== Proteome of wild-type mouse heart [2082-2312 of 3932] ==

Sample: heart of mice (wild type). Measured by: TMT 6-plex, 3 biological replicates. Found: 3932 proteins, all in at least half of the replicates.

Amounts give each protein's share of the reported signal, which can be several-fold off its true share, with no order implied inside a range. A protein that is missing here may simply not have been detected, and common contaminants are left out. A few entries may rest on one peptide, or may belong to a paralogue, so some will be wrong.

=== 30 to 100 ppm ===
gene	protein
Aak1	AP2-associated protein kinase 1
Abca5	Cholesterol transporter ABCA5
Abhd10	Palmitoyl-protein thioesterase ABHD10, mitochondrial
Ablim2	Actin-binding LIM protein 2
Acot11	Acyl-coenzyme A thioesterase 11
Adipoq	Adiponectin
Alas1	5-aminolevulinate synthase, non-specific, mitochondrial
Aldh3a2	Aldehyde dehydrogenase
Aldoart1	Fructose-bisphosphate aldolase
Alpl	Alkaline phosphatase, tissue-nonspecific isozyme
Anp32e	Acidic leucine-rich nuclear phosphoprotein 32 family member E
Anpep	Aminopeptidase N
Aprt	Adenine phosphoribosyltransferase
Arf5	ADP-ribosylation factor 5
Aspscr1	Tether containing UBX domain for GLUT4
Ate1	Arginyl-tRNA--protein transferase 1
Atl2	Atlastin-2
Atp5c1	ATP synthase subunit gamma
Atp6v1c1	V-type proton ATPase subunit C 1
Atxn10	Ataxin-10
Azgp1	Zinc-alpha-2-glycoprotein
Banf1	Barrier-to-autointegration factor
Bod1	Biorientation of chromosomes in cell division protein 1
Bub3	Mitotic checkpoint protein BUB3
Calu	Calumenin
Carnmt1	Carnosine N-methyltransferase
Ccdc47	PAT complex subunit CCDC47
Cd151	CD151 antigen
Cd38	ADP-ribosyl cyclase/cyclic ADP-ribose hydrolase 1
Cdc5l	Cell division cycle 5-like protein
Cdh5	Cadherin-5
Cds2	Phosphatidate cytidylyltransferase 2
Chchd4	Mitochondrial intermembrane space import and assembly protein 40
Cherp	Calcium homeostasis endoplasmic reticulum protein
Chmp3	Charged multivesicular body protein 3
Chtop	Chromatin target of PRMT1 protein
Clic5	Chloride intracellular channel protein 5
Cmas	Cytidine monophospho-N-acetylneuraminic acid synthetase
Cmpk2	UMP-CMP kinase 2, mitochondrial
Cnn2	Calponin-2
Cnn3	Calponin-3
Cnot1	CCR4-NOT transcription complex subunit 1
Col3a1	Collagen alpha-1(III) chain
Cops6	COP9 signalosome complex subunit 6
Coq4	Ubiquinone biosynthesis protein COQ4 homolog, mitochondrial
Cpsf6	Cleavage and polyadenylation-specificity factor subunit 6
Cryzl1	Quinone oxidoreductase-like protein 1
Csrp2	Cysteine and glycine-rich protein 2
Ctps1	CTP synthase 1
Ctsh	Pro-cathepsin H
Cutc	Copper homeostasis protein cutC homolog
Daam1	Disheveled-associated activator of morphogenesis 1
Dcps	m7GpppX diphosphatase
Dctn6	Dynactin subunit 6
Ddah1	N(G),N(G)-dimethylarginine dimethylaminohydrolase 1
Ddx50	ATP-dependent RNA helicase DDX50
Denr	Density-regulated protein
Dffa	DNA fragmentation factor subunit alpha
Diaph1	Protein diaphanous homolog 1
Dlg1	Disks large homolog 1
Dmac1	Distal membrane-arm assembly complex protein 1
Dnajb5	DnaJ (Hsp40) homolog, subfamily B, member 5, isoform CRA_a
Dnajc5	DnaJ homolog subfamily C member 5
Dynlrb1	Dynein light chain roadblock
E9QMW4	Uncharacterized protein C16orf96 homolog
Eftud2	116 kDa U5 small nuclear ribonucleoprotein component
Eif3f	Eukaryotic translation initiation factor 3 subunit F
Emc9	ER membrane protein complex subunit 9
Emd	Emerin
Eng	Endoglin
Enpp4	Bis(5'-adenosyl)-triphosphatase enpp4
Erap1	Endoplasmic reticulum aminopeptidase 1
Erc1	ELKS/Rab6-interacting/CAST family member 1
Exoc8	Exocyst complex component 8
Faf1	FAS-associated factor 1
Fbln5	Fibulin-5
Fbxo40	F-box only protein 40
Fcgbp	Fc fragment of IgG-binding protein
Fhit	Bis(5'-adenosyl)-triphosphatase
Fkbp2	Peptidyl-prolyl cis-trans isomerase FKBP2
Fkbp5	Peptidyl-prolyl cis-trans isomerase FKBP5
Fkbp8	Peptidyl-prolyl cis-trans isomerase FKBP8
Frmd5	FERM domain-containing protein 5
Galk2	N-acetylgalactosamine kinase
Get4	Golgi to ER traffic protein 4 homolog
Gm20498	Predicted gene 20498
Gm42957	Predicted gene 42957
Gmfb	Glia maturation factor beta
Gna11	Guanine nucleotide-binding protein subunit alpha-11
Gnl1	Guanine nucleotide-binding protein-like 1
Golga4	Golgin subfamily A member 4
Gpam	Glycerol-3-phosphate acyltransferase 1, mitochondrial
Gstt1	Glutathione S-transferase theta-1
Hist2h3c1	Histone H3.2
Hmgn3	High mobility group nucleosome-binding domain-containing protein 3
Hnrnpdl	Heterogeneous nuclear ribonucleoprotein D-like
Hook3	Protein Hook homolog 3
Impdh2	Inosine-5'-monophosphate dehydrogenase 2
Insr	Insulin receptor
Ipo7	Importin-7
Isyna1	Inositol-3-phosphate synthase 1
Itgb1bp2	Integrin beta-1-binding protein 2
Itm2b	Integral membrane protein 2B
Jpt1	Jupiter microtubule associated homolog 1
Kif13a	Kinesin-like protein KIF13A
Klhl31	Kelch-like protein 31
Klkb1	Plasma kallikrein
L3hypdh	Trans-L-3-hydroxyproline dehydratase
Lamp2	Lysosome-associated membrane glycoprotein 2
Lamtor1	Ragulator complex protein LAMTOR1
Lclat1	Lysocardiolipin acyltransferase 1
Lima1	LIM domain and actin-binding protein 1
Lmf1	Lipase maturation factor 1
Lsm2	U6 snRNA-associated Sm-like protein LSm2
Lyn	Tyrosine-protein kinase Lyn
Mapk9	Mitogen-activated protein kinase 9
Mbd2	Methyl-CpG-binding domain protein 2
Mcu	Calcium uniporter protein, mitochondrial
Mesd	LRP chaperone MESD
Mettl14	N(6)-adenosine-methyltransferase non-catalytic subunit METTL14
Mff	Mitochondrial fission factor
Mien1	Migration and invasion enhancer 1
Mob2	MOB kinase activator 2
Mrpl14	Large ribosomal subunit protein uL14m
Mrpl23	Large ribosomal subunit protein uL23m
Mrpl36	Large ribosomal subunit protein bL36m
Mrpl40	Large ribosomal subunit protein mL40
Mrpl48	39S ribosomal protein L48, mitochondrial
Mrps11	28S ribosomal protein S11, mitochondrial
Mrps12	Small ribosomal subunit protein uS12m
Mrps18a	28S ribosomal protein S18a, mitochondrial
Mrps6	Small ribosomal subunit protein bS6m
Mt-Cyb	Cytochrome b
Mybbp1a	Myb-binding protein 1A
Mylk3	Myosin light chain kinase 3
Naa10	N-alpha-acetyltransferase 10
Naalad2	N-acetylated alpha-linked acidic dipeptidase 2, isoform CRA_a
Nbas	Neuroblastoma-amplified sequence
Ndufa4l2	NADH dehydrogenase [ubiquinone] 1 alpha subcomplex subunit 4-like 2
Nmt1	Glycylpeptide N-tetradecanoyltransferase 1
Nop58	Nucleolar protein 58
Nptn	Neuroplastin
Nt5c1a	Cytosolic 5'-nucleotidase 1A
Nucb1	Nucleobindin-1
Nudt12	NAD-capped RNA hydrolase NUDT12
Nudt3	Diphosphoinositol polyphosphate phosphohydrolase 1
Numa1	Nuclear mitotic apparatus protein 1
Ogfr	Opioid growth factor receptor
Ogt	UDP-N-acetylglucosamine--peptide N-acetylglucosaminyltransferase 110 kDa subunit
Osbpl8	Oxysterol-binding protein-related protein 8
Oxsr1	Serine/threonine-protein kinase OSR1
P4ha1	Prolyl 4-hydroxylase subunit alpha-1
Pacs1	Phosphofurin acidic cluster sorting protein 1
Pald1	Paladin
Palm	Paralemmin-1
Pcnp	PEST proteolytic signal-containing nuclear protein
Pcyt2	Ethanolamine-phosphate cytidylyltransferase
Pet100	Protein PET100 homolog, mitochondrial
Pgm3	Phosphoacetylglucosamine mutase
Phldb1	Pleckstrin homology-like domain family B member 1
Plekhg5	Pleckstrin homology domain-containing family G member 5
Ppih	Peptidyl-prolyl cis-trans isomerase H
Ppm1f	Protein phosphatase 1F
Ppp1r14c	Protein phosphatase 1 regulatory subunit 14C
Ppp1r2	Protein phosphatase inhibitor 2
Prkacb	cAMP-dependent protein kinase catalytic subunit beta
Prkag1	5'-AMP-activated protein kinase subunit gamma-1
Ptbp1	Polypyrimidine tract-binding protein 1
Ptgds	Prostaglandin-H2 D-isomerase
Ptpa	Serine/threonine-protein phosphatase 2A activator
Puf60	Poly(U)-binding-splicing factor PUF60
Pyurf	Protein preY, mitochondrial
Rab3gap1	Rab3 GTPase-activating protein catalytic subunit
Rab5a	Ras-related protein Rab-5A
Ranbp2	E3 SUMO-protein ligase RanBP2
Rap1b	Ras-related protein Rap-1b
Rbm14	RNA-binding protein 14
Rbm3	RNA-binding protein 3
Rcsd1	CapZ-interacting protein
Rexo2	Oligoribonuclease, mitochondrial
Rftn1	Raftlin
Rps28	Small ribosomal subunit protein eS28
Ruvbl2	RuvB-like 2
Rwdd1	RWD domain-containing protein 1
S100a8	Protein S100-A8
S100a9	Protein S100-A9
Saa4	Serum amyloid A-4 protein
Sap18b	Histone deacetylase complex subunit SAP18
Saraf	Store-operated calcium entry-associated regulatory factor
Scfd1	Sec1 family domain-containing protein 1
Setd3	Actin-histidine N-methyltransferase
Sf3b1	Splicing factor 3B subunit 1
Sgpl1	Sphingosine-1-phosphate lyase 1
Sh2d4b	SH2 domain-containing protein 4B
Sh3glb2	Endophilin-B2
Sirt3	NAD-dependent protein deacetylase sirtuin-3
Skic8	Superkiller complex protein 8
Slc25a34	Solute carrier family 25 member 34
Slc3a2	Amino acid transporter heavy chain SLC3A2
Sms	Spermine synthase
Snrpa	U1 small nuclear ribonucleoprotein A
Snrpc	U1 small nuclear ribonucleoprotein C
Snx9	Sorting nexin-9
Sorbs3	Vinexin
Sptan1	Spectrin alpha chain, non-erythrocytic 1
Sra1	Steroid receptor RNA activator 1
Srrt	Serrate RNA effector molecule homolog
Surf4	Surfeit locus protein 4
Tcaim	T cell activation inhibitor, mitochondrial
Tcp10c	T-complex protein 10c
Tefm	Transcription elongation factor, mitochondrial
Thbs1	Thrombospondin-1
Thumpd1	THUMP domain-containing protein 1
Timm21	Mitochondrial import inner membrane translocase subunit Tim21
Tm9sf2	Transmembrane 9 superfamily member 2
Tm9sf3	Transmembrane 9 superfamily member 3
Tomm34	Mitochondrial import receptor subunit TOM34
Trim55	Tripartite motif-containing 55
Tsr2	Pre-rRNA-processing protein TSR2 homolog
Uba52	Ubiquitin-ribosomal protein eL40 fusion protein
Ubfd1	Ubiquitin domain-containing protein UBFD1
Ufd1	Ubiquitin recognition factor in ER-associated degradation protein 1
Ufm1	Ubiquitin-fold modifier 1
Uros	Uroporphyrinogen-III synthase
Usp10	Ubiquitin carboxyl-terminal hydrolase 10
Usp13	Ubiquitin carboxyl-terminal hydrolase 13
Vps13d	Vacuolar protein sorting 13D
Wdr77	Methylosome protein WDR77
Yme1l1	ATP-dependent zinc metalloprotease YME1L1
Ythdf3	YTH domain-containing family protein 3
Zfp638	Zinc finger protein 638